**At2g36480, Uncharacterized protein At2g36480, Arabidopsis thaliana [AT2G36480]**

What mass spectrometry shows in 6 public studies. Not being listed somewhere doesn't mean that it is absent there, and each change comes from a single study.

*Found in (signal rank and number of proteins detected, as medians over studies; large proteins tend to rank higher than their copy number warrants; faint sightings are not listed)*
• whole plant: #5200 of 10000 (1 study)
• seed: #5300 of 7800 (1 study)

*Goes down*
• 24 h white light vs 0 h (etiolated) — whole seedlings of Arabidopsis thaliana Col-0 grown 3 days in the dark — 1.5-fold (n=3)
• 72 h white light vs 0 h (etiolated) — whole seedlings of Arabidopsis thaliana Col-0 grown 3 days in the dark — 1.9-fold (n=3)
• 96 h white light vs 0 h (etiolated) — whole seedlings of Arabidopsis thaliana Col-0 grown 3 days in the dark — 2.1-fold (n=3)
• carbon starvation vs control with carbon — Arabidopsis thaliana Col-0 plants — 2.4-fold (n=4)

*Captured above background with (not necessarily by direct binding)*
• MKK1-TurboID pull-down vs TurboID alone — streptavidin-enriched biotinylated proteins from aerial parts of estradiol-induced transgenic Arabidopsis thaliana plants — 11-fold (n=3)
• GBPL3-TurboID-3HA pull-down vs wild-type control pull-down — streptavidin pull-downs from biotin-treated 7-day-old Arabidopsis thaliana seedlings — quantified only in GBPL3 bait (n=2)